Title: Tryptamine

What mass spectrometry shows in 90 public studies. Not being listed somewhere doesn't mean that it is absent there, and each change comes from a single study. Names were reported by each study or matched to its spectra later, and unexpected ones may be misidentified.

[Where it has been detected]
• urine (Homo sapiens) — 7 studies
• feces (Homo sapiens) — 6 studies
• feces (Mus musculus) — 5 studies
• blood plasma (Homo sapiens) — 3 studies
• blood serum (Homo sapiens) — 3 studies
• liver (Mus musculus) — 3 studies
• blood plasma (Mus musculus) — 3 studies
• feces (microbial community with Homo sapiens) — 3 studies
• leaf (Lactuca sativa) — 2 studies
• cecum (Mus musculus) — 2 studies
• cecal contents (Mus musculus) — 2 studies
• leaf (Oryza sativa) — 2 studies
• seedling (Arabidopsis thaliana) — 1 study
• shoot (Arabidopsis thaliana) — 1 study
• hypocotyl explant (Brassica napus) — 1 study
• MDCK cells (Canis lupus familiaris) — 1 study
• blood plasma (Capra hircus) — 1 study
• whole body (Drosophila melanogaster) — 1 study
• whole body (Drosophila pseudoobscura) — 1 study
• whole body (Drosophila sechellia) — 1 study
• whole body (Drosophila simulans) — 1 study
• cultured cells (Eggerthella lenta) — 1 study
• cultured cells (Escherichia coli) — 1 study
• cultured cells (Fusobacterium nucleatum) — 1 study
• latex (Hevea brasiliensis) — 1 study
• pancreas (Homo sapiens) — 1 study
• feces (Homo sapiens with microbial community) — 1 study
• xenograft tumor (Homo sapiens with Mus musculus) — 1 study
• multiple myeloma cells (Homo sapiens) — 1 study
• peripheral blood mononuclear cells (Homo sapiens) — 1 study
• glioblastoma cells (Homo sapiens) — 1 study
• BT-549 cells (Homo sapiens) — 1 study
• platelets (Homo sapiens) — 1 study
• HEK293T cells (Homo sapiens) — 1 study
• IMR-90 cells (Homo sapiens) — 1 study
• MDA-MB-231 cells (Homo sapiens) — 1 study
• PC-3 cells (Homo sapiens) — 1 study
• liver (Macaca fascicularis) — 1 study
• blood serum (Macaca fascicularis) — 1 study
• hepatic portal vein serum (Macaca fascicularis) — 1 study
• pupa (Megachile rotundata) — 1 study
• cecal contents (Mesocricetus auratus) — 1 study
• duodenum content (Mus musculus) — 1 study
• cecal contents (Mus musculus with Clostridioides difficile) — 1 study
• quadriceps muscle (Mus musculus) — 1 study
• heart (Mus musculus) — 1 study
• heart ventricle (Mus musculus) — 1 study
• skeletal muscle (Mus musculus) — 1 study
• subcutaneous adipose tissue (Mus musculus) — 1 study
• tumor-associated myeloid cells (Mus musculus) — 1 study
• dorsal root ganglion (Mus musculus) — 1 study
• colon mucosa (Mus musculus) — 1 study
• blood serum (Mus musculus) — 1 study
• extensor digitorum longus muscle (Mus musculus) — 1 study
• soleus muscle (Mus musculus) — 1 study
• splenic Tfh cells (Mus musculus) — 1 study
• grain (Oryza sativa) — 1 study
• flag leaf (Oryza sativa) — 1 study
• rumen fluid (Ovis aries) — 1 study
• leaf (Populus tremula x Populus tremuloides) — 1 study
• kidney (Rattus norvegicus) — 1 study
• colon (Rattus norvegicus) — 1 study
• cerebral cortex (Rattus norvegicus) — 1 study
• ovary (Solanum lycopersicum) — 1 study
• edible part (Solanum lycopersicum) — 1 study
• blood plasma (Sorex araneus) — 1 study
• edible part (Spinacia oleracea) — 1 study
• cultured cells (Veillonella parvula) — 1 study
• cecal contents (microbial community with Mus musculus) — 1 study
• small intestine lumen (microbial community with Homo sapiens) — 1 study
• stool (microbial community with Homo sapiens) — 1 study

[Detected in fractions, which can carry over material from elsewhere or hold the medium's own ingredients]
• cultured cells, culture medium (Bacteroides uniformis) — 1 study
• cultured cells, culture medium (Eggerthella lenta) — 1 study
• Caco-2 cells, culture medium (Homo sapiens) — 1 study
• cultured cells, culture medium (Veillonella parvula) — 1 study
• reactor water, culture medium (microbial community) — 1 study

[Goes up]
• chronic 1% CCl4 vs olive oil control [serum of adult mice]: 19-fold (n=6)
• chronic 5% CCl4 vs olive oil control [serum of adult mice]: 39-fold (n=6)
• chronic 10% CCl4 vs olive oil control [serum of adult mice]: 130-fold (n=6)
• acute 1% CCl4 (single dose) vs olive oil control [serum of adult mice]: 280-fold (n=6)
• acute 5% CCl4 (single dose) vs olive oil control [serum of adult mice]: 230-fold (n=6)
• 200 nM Bxa protein vs buffer control [culture medium of human Caco-2 cells]: 1.6-fold (n=3)
• lactate plus nitrate vs nitrate alone [spent culture medium of Veillonella parvula grown anaerobically in SK medium]: 1.6-fold (n=3)
• week 4 vs week 1 after diagnosis [stool of people with primary Clostridioides difficile infection]: 3.9-fold (n=36)
• age 24 months vs birth [feces of infants and young children]: 14-fold (n=40)
• Altered Schaedler flora colonization vs germ-free [feces of adult male C57BL/6 mice]: 1.7-fold (n=6)
• specific pathogen free microbiota vs germ-free [feces of adult male C57BL/6 mice]: 6.2-fold (n=6)
• conventionally raised vs germ-free [feces of adult male C57BL/6J mice]: 1.9-fold (n=9)
• CDAHFD for 12 weeks vs standard chow diet [liver of adult male C57BL/6J mice]: 3-fold (n=6)

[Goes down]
• age 2 months vs birth [feces of infants and young children]: 4.6-fold (n=40)
• colorectal cancer vs healthy controls [human feces]: 1.8-fold (n=30)
• Crohn's disease vs healthy controls [human feces]: 2-fold (n=27)
• UQCRC1 knockout vs wild type [human HEK293T cells]: 2.2-fold (n=6)
• 2.0% PEG6000 vs no PEG6000 in wild type [leaves of in vitro cultured hybrid aspen T89 shoots]: 2.2-fold (n=5)
• last week before death vs more than 12 weeks before death [urine of patients with lung cancer]: 5-fold (n=26)